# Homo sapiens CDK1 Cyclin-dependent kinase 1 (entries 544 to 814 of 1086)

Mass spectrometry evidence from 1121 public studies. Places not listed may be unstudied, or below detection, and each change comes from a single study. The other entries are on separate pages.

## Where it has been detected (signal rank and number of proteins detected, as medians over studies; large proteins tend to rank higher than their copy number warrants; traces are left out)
  UPMM2 cells — rank 1600 of 3000 (1 study)
  medulloblastoma — rank 2600 of 7700 (2 studies, 2200 to 2900)
  kidney endothelial cells — rank 2700 of 8500 (1 study)
  CD8+ T cells — rank 1500 of 2600 (3 studies, 840 to 1700)
  patient-derived glioblastoma cells — rank 1900 of 4100 (1 study)
  pericytes (Homo sapiens with Human immunodeficiency virus 1 with Severe acute respiratory syndrome coronavirus 2) — rank 2400 of 6500 (1 study)
  mesenchymal stem cells — rank 2400 of 6300 (3 studies, 1200 to 3700)
  frontal cortex — rank 1800 of 3700 (1 study)
  differentiated neural progenitor cells — rank 2300 of 5900 (1 study)
  bone marrow mesenchymal progenitor cells — rank 1800 of 3500 (1 study)
  colorectal tumor — rank 1900 of 3600 (4 studies, 980 to 3100)
  iPSC-derived microglia — rank 2600 of 6700 (2 studies, 1700 to 3500)
  bone marrow leukemic blasts — rank 1500 of 2200 (1 study)
  hepatocyte-like cells — rank 1800 of 3300 (1 study)
  jejunal mucosa — rank 2600 of 6400 (1 study)
  tonsil — rank 1900 of 3600 (2 studies, 1400 to 2500)
  medulloblastoma tumor — rank 3000 of 8300 (1 study)
  patient-derived tumoroids — rank 2700 of 6600 (1 study)
  dental pulp stem cells — rank 2200 of 4400 (1 study)
  gingival fibroblasts (Homo sapiens with Human alphaherpesvirus 1) — rank 2400 of 5200 (1 study)
  jejunal enterocytes — rank 2600 of 6200 (1 study)
  mesangial cells — rank 2800 of 6800 (1 study)
  HSC-6 cells — rank 1900 of 3200 (1 study)
  brain — rank 2100 of 3800 (1 study)
  lung endothelial cells — rank 3100 of 8500 (1 study)
  adipose-derived stem cells — rank 1900 of 3100 (1 study)
  MCF7-TR cells — rank 1900 of 3100 (1 study)
  neurons — rank 2600 of 5800 (1 study)
  bone marrow plasma cells — rank 2700 of 5900 (1 study)
  ovarian carcinoma — rank 2400 of 4400 (1 study)
  colon — rank 2400 of 4400 (4 studies, 790 to 4200)
  C3A cells — rank 2100 of 3400 (1 study)
  451Lu cells — rank 2200 of 4000 (1 study)
  testis — rank 2700 of 5700 (1 study)
  HaCaT cells (Homo sapiens with Human alphaherpesvirus 1) — rank 2700 of 5800 (1 study)
  SCC-25 cells — rank 2100 of 3300 (1 study)
  CD34+ hematopoietic stem/progenitor cells — rank 3100 of 7000 (1 study)
  skull bone marrow — rank 2500 of 4300 (1 study)
  pancreatic neuroendocrine neoplasm — rank 3100 of 7000 (1 study)
  THP-1 macrophages (Homo sapiens with Vaccinia virus) — rank 3200 of 7200 (1 study)
  thymus — rank 2100 of 3100 (1 study)
  cortical organoids — rank 2600 of 4900 (4 studies, 1600 to 3300)
  HFF-1 cells (Homo sapiens with Monkeypox virus) — rank 2100 of 3000 (1 study)
  sperm — rank 3100 of 6300 (2 studies, 2100 to 4200)
  peripheral blood leukemia cells — rank 3000 of 5600 (3 studies, 2300 to 3300)
  pancreas — rank 3200 of 6400 (1 study)
  HFFF-TERT fibroblasts (Homo sapiens with Human betaherpesvirus 5) — rank 3400 of 7000 (2 studies, 2900 to 3800)
  fibroblasts (Homo sapiens with Human betaherpesvirus 5) — rank 3300 of 6900 (1 study)
  retinal pigment epithelium — rank 3500 of 7100 (1 study)
  peripheral blood AML blasts — rank 3100 of 5500 (1 study)
  exocrine pancreas parenchyma — rank 3200 of 5900 (1 study)
  HFF cells infected with parasites (Toxoplasma gondii with Homo sapiens) — rank 2700 of 4000 (1 study)
  liver — rank 3200 of 5500 (2 studies, 1100 to 5300)
  iPSC-derived macrophages — rank 3600 of 7200 (2 studies, 3000 to 4300)
  kidney tubular epithelial cells — rank 4200 of 9200 (1 study)
  N/TERT-1 keratinocytes — rank 3600 of 6900 (1 study)
  granulosa cells — rank 3200 of 5200 (2 studies, 2800 to 3600)
  iPSC-derived dopaminergic neurons — rank 4200 of 8800 (1 study)
  iPSC-derived endothelial cells — rank 3700 of 6700 (1 study)
  skin — rank 3100 of 4700 (1 study)
  colon mucosa — rank 3200 of 4900 (1 study)
  proximal tubular epithelial cells — rank 3700 of 6400 (1 study)
  fibroblasts (Homo sapiens with human cytomegalovirus) — rank 3800 of 6600 (1 study)
  LGG275 astrocytoma cells — rank 3500 of 5300 (1 study)
  liver endothelial cells — rank 4500 of 8400 (1 study)
  cardiac endothelial cells — rank 4700 of 8400 (1 study)
  iPSC-derived neurons — rank 4200 of 6900 (5 studies, 530 to 4300)
  skin organoid epidermis — rank 4300 of 7100 (1 study)
  monocyte-derived macrophages — rank 4000 of 5900 (3 studies, 3800 to 4100)
  HFFF2 cells — rank 4400 of 6700 (1 study)
  iPSC-derived retinal pigment epithelium — rank 5100 of 7600 (1 study)
  endothelial colony forming cells — rank 5400 of 8300 (1 study)
  blood outgrowth endothelial cells — rank 5500 of 8300 (1 study)

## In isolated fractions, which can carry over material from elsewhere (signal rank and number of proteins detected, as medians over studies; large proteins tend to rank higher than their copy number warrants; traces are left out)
  SHEP21N cells, membranes — rank 54 of 3200 (1 study)
  Jurkat cells, extracellular vesicles — rank 72 of 4100 (2 studies, 14 to 130)
  K562 cells, lysosomal insoluble fraction — rank 130 of 3600 (1 study)
  H1299 cells, nuclear inclusions — rank 130 of 3300 (1 study)
  HEK293 cells, polysome fractions 9-10 — rank 120 of 2900 (1 study)
  KE-37 cells, centrosomes — rank 140 of 3000 (1 study)
  BEL-1 cells, cell surface — rank 130 of 2300 (1 study)
  ARH-77 cells, cell surface — rank 160 of 2500 (1 study)
  KOPN-8 cells, cell surface — rank 160 of 2100 (1 study)
  AGS cells, extracellular vesicles (Homo sapiens with Helicobacter pylori) — rank 150 of 1600 (1 study)
  virions (Zaire ebolavirus with Homo sapiens) — rank 220 of 3300 (1 study)
  BLaER1 cells, chromatin — rank 270 of 4800 (1 study)
  T128 cells, cell surface — rank 210 of 2800 (1 study)
  SUM159PT cells, lipid droplets — rank 100 of 620 (1 study)
  HEK293 cells, polysome fractions 11-20 — rank 190 of 2300 (1 study)
  HEK293T cells, SEC61b-positive ER membrane vesicles — rank 190 of 1700 (1 study)
  KBM-7 cells, chromatin — rank 270 of 3200 (1 study)
  MIA PaCa-2 cells, soluble fraction — rank 210 of 2000 (1 study)
  HEK293 cells, soluble fraction — rank 310 of 4300 (1 study)
  MDA-MB-231 cells, cytosol — rank 310 of 4200 (1 study)
  HEK293 cells, cytosol — rank 290 of 3500 (1 study)
  BEAS-2B cells, nucleus — rank 300 of 3600 (1 study)
  HEK293F cells, cytosol — rank 270 of 2900 (1 study)
  MDA-MB-231 cells, nucleus — rank 350 of 4600 (1 study)
  U2OS cells, nucleus — rank 290 of 3100 (1 study)
  RS4;11 cells, cell surface — rank 280 of 2600 (1 study)
  HEK293F cells, cytoplasm — rank 410 of 5700 (1 study)
  fibroblasts, virions (human cytomegalovirus with Homo sapiens) — rank 110 of 400 (1 study)
  NCI-H358 cells in decellularized lung scaffold, extracellular matrix extract (Homo sapiens with Rattus norvegicus) — rank 300 of 3000 (1 study)
  Huh7 cells, polysomes — rank 180 of 990 (1 study)
  U2OS cells, SDS-insoluble fraction — rank 180 of 1000 (1 study)
  L363 cells, cell surface — rank 320 of 3000 (1 study)
  MM.1S cells, cell surface — rank 320 of 2900 (1 study)
  REH cells, cell surface — rank 280 of 2300 (1 study)
  primary NK cells, extracellular vesicles — rank 250 of 1700 (1 study)
  EBV B lymphoblastoid cells, cell surface — rank 320 of 2700 (1 study)
  HCT116 cells, extracellular vesicles — rank 270 of 1800 (1 study)
  HAP1 cells, nucleus — rank 310 of 2400 (1 study)
  Huh7 cells, polysomes (Homo sapiens with Dengue virus) — rank 190 of 880 (1 study)
  Huh7 cells, polysomes (Homo sapiens with Zika virus) — rank 200 of 960 (1 study)
  SEM cells, cell surface — rank 310 of 2400 (1 study)
  HIPEC cells, extracellular vesicles — rank 320 of 2200 (1 study)
  Huh7 cells, polysomes (Homo sapiens with Poliovirus) — rank 210 of 990 (1 study)
  HIPEC cells, extracellular vesicles (Homo sapiens with Human betaherpesvirus 5) — rank 320 of 2300 (1 study)
  16HBE14o- cells, microvesicles — rank 420 of 3800 (1 study)
  BEAS-2B cells, cytoplasm — rank 420 of 3800 (1 study)
  AGS cells, extracellular vesicles — rank 260 of 1400 (1 study)
  Caco-2 cells, extracellular vesicles — rank 280 of 1700 (1 study)
  LAPC-4 cells, extracellular vesicles — rank 520 of 5600 (1 study)
  SUP-B15 cells, cell surface — rank 340 of 2300 (1 study)
  MIA PaCa-2 cells, cell surface — rank 260 of 1300 (1 study)
  PC-3 cells, extracellular vesicles — rank 350 of 2300 (2 studies, 260 to 430)
  PANC-1 cells, cell surface — rank 280 of 1400 (1 study)
  SK-OV-3 cells, extracellular vesicles — rank 250 of 1200 (1 study)
  K562 cells, NP-40-soluble fraction — rank 550 of 5400 (1 study)
  HD-MB03 cells, nucleus — rank 350 of 2200 (1 study)
  BV-173 cells, cell surface — rank 380 of 2500 (1 study)
  Caco-2 cells, culture medium — rank 340 of 2000 (1 study)
  COLO 205 cells, extracellular vesicles — rank 350 of 2100 (1 study)
  HCT116 cells, cytoplasm — rank 410 of 2700 (1 study)
  REH cells, nucleus — rank 300 of 1400 (1 study)
  HEK293T cells, microsomes — rank 650 of 6400 (1 study)
  Jurkat cells, nucleus — rank 360 of 1900 (1 study)
  rhabdomyosarcoma cells, membranes — rank 560 of 4500 (1 study)
  LNCaP cells, extracellular vesicles — rank 520 of 3800 (1 study)
  AC16 cells, extracellular vesicles — rank 380 of 2000 (1 study)
  apoptotic bodies, extracellular vesicles — rank 400 of 2200 (1 study)
  HT-29 cells, extracellular vesicles — rank 410 of 2300 (1 study)
  HEK293T cells, FUS droplets — rank 420 of 2400 (1 study)
  HEK293F cells, sucrose cushion pellet — rank 380 of 2000 (1 study)
  HEK293 cells, chromatin — rank 580 of 4500 (1 study)
  RPMI 8226 cells, cell surface — rank 460 of 2900 (2 studies, 460 to 470)
  MIA PaCa-2 cells, membranes — rank 420 of 2300 (1 study)
  LoVo cells, extracellular vesicles — rank 400 of 2000 (1 study)
  brain microvascular endothelial cells, extracellular vesicles — rank 360 of 1500 (1 study)
  HEK293T cells, lysosomes — rank 480 of 2700 (1 study)
  SW480 cells, extracellular vesicles — rank 370 of 1600 (2 studies, 340 to 390)
  HEK293 cells, nucleoplasm — rank 530 of 3400 (1 study)
  MDA-MB-231 cells, membranes — rank 600 of 4300 (1 study)
  K562 cells, mitochondria insoluble fraction — rank 480 of 2700 (1 study)
  BxPC-3 cells, culture medium — rank 490 of 2600 (1 study)
  MDA-MB-231 cells, extracellular vesicles — rank 430 of 2000 (4 studies, 290 to 460)
  HT-1197 cells, amyloid fraction — rank 380 of 1500 (1 study)
  U2OS cells, mitochondrial membranes — rank 600 of 3600 (1 study)
  HEK293F cells, nucleus — rank 710 of 5100 (1 study)
  HEK293T cells, extracellular vesicles — rank 480 of 2300 (4 studies, 310 to 860)
  K562 cells, extracellular vesicles — rank 420 of 1700 (2 studies, 310 to 530)
  Expi293F cells, extracellular vesicles — rank 540 of 2900 (1 study)
  glioblastoma cells, mitochondria-associated membranes — rank 880 of 7500 (1 study)
  RL95-2 cells, extracellular vesicles — rank 390 of 1400 (1 study)
  MDS-L cells, nucleus — rank 500 of 2400 (1 study)
  AMO-1 cells, cell surface — rank 510 of 2400 (2 studies, 360 to 660)
  IMR-90 cells, soluble fraction — rank 870 of 7100 (1 study)
  MDA-MB-231 cells, sheddome supernatant — rank 470 of 2100 (1 study)
  Huh7 cells, cytoplasm — rank 790 of 5700 (1 study)
  MCF7 cells, extracellular vesicles — rank 540 of 2600 (1 study)
  SH-SY5Y cells, extracellular neuromelanin-like granules — rank 460 of 1900 (1 study)
  kidney organoids, cellular fraction — rank 700 of 4100 (1 study)
  LoVo cells, culture medium — rank 500 of 2100 (1 study)
  TOM-1 cells, cell surface — rank 530 of 2300 (1 study)
  naive pluripotent stem cells, chromatin — rank 830 of 5600 (1 study)
  THP-1 cells, culture medium — rank 520 of 2000 (1 study)
  RPE1 cells, chromatin — rank 800 of 4600 (1 study)
  16HBE14o- cells, microvesicles (Homo sapiens with Mycobacteroides abscessus) — rank 800 of 4500 (1 study)
  SH-SY5Y cells, plasma membrane — rank 810 of 4600 (1 study)
  iPSC-derived astrocytes, extracellular vesicles (Homo sapiens with JC polyomavirus) — rank 720 of 3600 (1 study)
  K562 cells, lysosomes — rank 740 of 3700 (1 study)
  HCT116 cells, nucleus — rank 740 of 3500 (2 studies, 400 to 1100)
  HEK293 cells, mitochondria — rank 740 of 3400 (3 studies, 700 to 1000)
  HEK293F cells, microsomes — rank 770 of 3500 (1 study)
  PANC-1 cells, extracellular vesicles — rank 670 of 2500 (1 study)
  U937 cells, culture medium — rank 610 of 2100 (1 study)
  HBEC34-KT cells, culture medium — rank 950 of 5000 (1 study)
  MDA-MB-231 cells, culture medium — rank 730 of 2800 (2 studies, 660 to 800)
  DOK cells, migrasomes — rank 660 of 2300 (1 study)
  NCI-H358 tumoroids, extracellular matrix extract — rank 710 of 2500 (1 study)
  A549 cells, late endosomes (Homo sapiens with Influenza A virus) — rank 1200 of 7200 (1 study)
  A549 cells, early endosomes (Homo sapiens with Influenza A virus) — rank 1200 of 7400 (1 study)
  kidney organoids, extracellular matrix — rank 860 of 3500 (1 study)
  Huh7 cells, nucleus — rank 940 of 4200 (1 study)
  myoblasts, membranes — rank 800 of 3000 (1 study)
  SK-N-BE(2)-C cells, plasma membrane — rank 1000 of 4900 (1 study)
  fibroblasts, cytosol — rank 1200 of 6100 (1 study)
  NCCIT cells, membranes — rank 900 of 3400 (1 study)
  fibroblasts, cytosol (Homo sapiens with Murine respirovirus) — rank 1200 of 5900 (1 study)
  HEK293T cells, mitochondria — rank 840 of 2900 (1 study)
  U2OS cells, mitochondria-enriched membranes — rank 1000 of 3900 (1 study)
  pancreatic cancer cell lines, culture medium — rank 1000 of 4100 (1 study)
  Kelly cells, plasma membrane — rank 960 of 3400 (1 study)
  SU-DHL-5 cells, chromatin — rank 970 of 3400 (1 study)
  colorectal cancer cell lines, culture medium — rank 1100 of 4100 (1 study)
  induced pluripotent stem cells, mitochondria-enriched membranes — rank 980 of 3300 (1 study)
  NLF cells, plasma membrane — rank 1100 of 4300 (1 study)
  IMR-5 cells, plasma membrane — rank 1200 of 4500 (1 study)
  vascular smooth muscle cells, extracellular vesicles — rank 1100 of 3900 (1 study)
  neuroblastoma xenograft, plasma membrane — rank 1200 of 4400 (1 study)
  fibroblasts, organelles (Homo sapiens with Murine respirovirus) — rank 1500 of 6700 (1 study)
  fibroblasts, organelles — rank 1700 of 6700 (1 study)
  IMR-90 cells, insoluble fraction — rank 1900 of 7300 (1 study)

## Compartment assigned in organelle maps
  nucleus — THP-1 cells, HCT116 cells, CFBE41o- cells

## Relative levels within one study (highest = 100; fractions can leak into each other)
  HBMEC/ciB cells plasma membrane 100, HBMEC/ciB cells crude membranes 85, hCMEC/D3 cells plasma membrane 58, hCMEC/D3 cells crude membranes 44
  HCC1187 cells 100, BT-549 cells 78, HCC1954 cells 71, HCC1569 cells 71, down to HCC1937 cells 55
  induced pluripotent stem cells 100, neural progenitor cells 52, cortical neurons 15
  embryoid bodies 100, induced pluripotent stem cells 92, foreskin fibroblasts 41
  embryonic stem cells 100, embryoid bodies 81, foreskin fibroblasts 47
  BEL-1 cells cell surface 100, KOPN-8 cells cell surface 82, REH cells cell surface 52, SEM cells cell surface 39, down to BV-173 cells cell surface 22
  Kasumi-1 cells 100, HL-60 cells 82, RS4;11 cells 81, SKM-1 cells 76, down to ME-1 cells 30
  SH-4 cells 100, SK-MEL-1 cells 52, RPMI-7951 cells 38, SK-MEL-3 cells 30, down to A375 cells 13
  COR-L24 cells 100, TT cells 82, SU.86.86 cells 46, KYSE-270 cells 34
  HFE cells 100, MKN cells 50, NUGC cells 24
  induced pluripotent stem cells 100, HUVEC 13, iPSC-derived endothelial cells 6
  fractions of trophectoderm stem cells: nanovesicles 100, whole 80, extracellular vesicles 48
  Huh7 cells 100, HuH-6 cells 98, PH5CH hepatocytes 97, HLE cells 83, down to HepG2 cells 17
  BLM cells 100, SK-MEL-147 cells 46, NCI-H1975 cells 40, Jurkat cells 37, down to MCF7 cells 25
  Panc 10.05 cells 100, PANC-1 cells 94, SW1990 cells 91, HPAC cells 87, down to AsPC-1 cells 50
  A549 cells 100, U2OS cells 100, K562 cells 98, Jurkat cells 83, down to LNCaP cells 4
  PH5CM-LTb1 cells 100, Huh7 cells 93, Huh-6 cells 91, PH5CH cells 89, down to HepG2 cells 16
  GIN8 cells 100, GIN28 cells 45, GIN31 cells 44, astrocytes 18
  GIN8 cells membranes 100, GIN28 cells membranes 40, GIN31 cells membranes 37, astrocytes membranes 27
  PANC-1 cells 100, PANC-1 and stellate cell co-culture 70
  PANC-1 cells 100, PANC-1 and stellate cell co-culture 87
  A2780 cells 100, ES-2 cells 78, NIH:OVCAR-3 cells 62, IGROV1 cells 62, down to JHOC-5 cells 27
  bone marrow reticulocytes 100
  MDA-MB-231 cells 100, BT-549 cells 55, MCF10A cells 25
  fractions of MDA-MB-231 cells: small extracellular vesicles 100, blebbisomes 53, motile vesicles 48, large extracellular vesicles 25

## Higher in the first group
  human 22Rv1 prostate cancer cells vs human RWPE-1 benign prostate epithelial cells; 22Rv1 prostate cancer cells vs benign RWPE-1 cells, both in MEM: 1.8-fold (n=3)
  adrenal gland tissue from children; adrenocortical tumour vs normal adrenal tissue: 4-fold (n=32)
  primary human brain astrocytes cultured from healthy cortical tissue; SARS-CoV-2 infection vs mock: 1.8-fold (n=3)
  primary human brain astrocytes cultured from healthy cortical tissue; HIV-1 and SARS-CoV-2 co-infection vs mock: 1.5-fold (n=3)
  primary B cells isolated from human peripheral blood and cultured; EBV infection (4 days) vs uninfected: 8.4-fold (n=3)
  primary B cells isolated from human peripheral blood and cultured; EBV infection (7 days) vs uninfected: 7.6-fold (n=3)
  primary B cells isolated from human peripheral blood and cultured; EBV infection (14 days) vs uninfected: 7.1-fold (n=3)
  primary B cells isolated from human peripheral blood and cultured; EBV infection (28 days) vs uninfected: 6.7-fold (n=3)
  human BT-549 breast cancer cells vs human MCF-10A breast epithelial cells; BT-549 triple-negative breast cancer cells vs non-tumorigenic MCF-10A cells: 2.1-fold (n=9)
  human C3A hepatocellular carcinoma cells; 3D culture vs 2D culture: 3.4-fold (n=3)
  human Calu-3 cells; SARS-CoV-2 infection (24 h) vs mock: 1.5-fold (n=3)
  primary chronic lymphocytic leukemia B cells from peripheral blood of patients, cultured ex vivo; 96 h after BCR stimulation vs before stimulation: quantified only in 96 h (n=6)
  colon tissue of patients with metastatic colorectal cancer; primary colorectal carcinoma vs normal adjacent mucosa: 3.3-fold (n=4)
  colon tissue from colorectal cancer patients; colorectal cancer tumor vs adjacent normal tissue: 2.1-fold (n=45)
  colorectal adenocarcinoma tissue of colorectal cancer patients vs colonic mucosa of colorectal cancer patients; colorectal adenocarcinoma vs matched benign colonic mucosa: 2.5-fold (n=15)
  pan-cytokeratin-positive keratinocytes laser-microdissected from FFPE skin biopsies of people; DRESS vs healthy skin: 1.9-fold (n=5)
  laser-microdissected epithelial cells from human fallopian tube lesions and high-grade serous carcinoma; invasive carcinoma vs FOXJ1-negative epithelium: 2.4-fold (n=6)
  crude chromatin fraction of human HEK293 cells; heat shock vs control: 4.5-fold (n=3)
  crude chromatin fraction of human HEK293 cells; heat shock followed by recovery vs control: 4.2-fold (n=3)
  urea-soluble insoluble fraction of human HEK293 cells transfected with huntingtin exon 1 constructs; Httex1 72Q vs Httex1 16Q: 10-fold (n=3)
  urea-soluble insoluble fraction of human HEK293 cells transfected with huntingtin exon 1 constructs; Httex1 72Q-GFP vs GFP alone: 12-fold (n=3)
  mitoplasts from human HEK293 cells; ATPAF1, ATPAF2 and FMC1 triple knockout vs wild type: 1.5-fold (n=2)
  human HEK293T cells; MLN4924 vs DMSO in cysteine-free medium: 1.6-fold (n=4)
  immature hepatocytes (day 16 of differentiation) derived from human embryonic stem cells; HNF4A DNA-binding domain deletion vs wild type, at day 16: 1.9-fold (n=4)
  human embryonic stem cell-derived skeletal muscle myotubes (GENEA016 line) differentiated in culture; follistatin vs untreated: 1.7-fold (n=3)
  human HFF-1 foreskin fibroblasts; HCMV infection (72 h) vs mock, in wild-type cells: 2-fold (n=4)
  human HFF-1 foreskin fibroblasts; HCMV infection (48 h) vs mock, in ZAP knockout cells: 1.9-fold (n=4)
  human HFF-1 foreskin fibroblasts; HCMV infection (72 h) vs mock, in ZAP knockout cells: 2.6-fold (n=4)
  human hTERT-RPE-1 cells synchronised with palbociclib; 10 h (G2) vs 0 h after release from palbociclib arrest: 1.6-fold (n=2)
  human hTERT-RPE-1 cells synchronised with palbociclib; 15 h (M/early G1) vs 0 h after release from palbociclib arrest: 2.3-fold (n=2)
  H9 human embryonic stem cells differentiating into induced neurons by NGN2 induction; day 1 vs day 0 of neuronal differentiation: 1.3-fold (n=2)
  H9 human embryonic stem cells differentiating into induced neurons by NGN2 induction; day 2 vs day 0 of neuronal differentiation: 1.4-fold (n=2)
  day-12 induced neurons derived from human H9 embryonic stem cells; FAM134A/B/C, TEX264 and CCPG1 quintuple knockout vs wild type: 1.3-fold (n=3)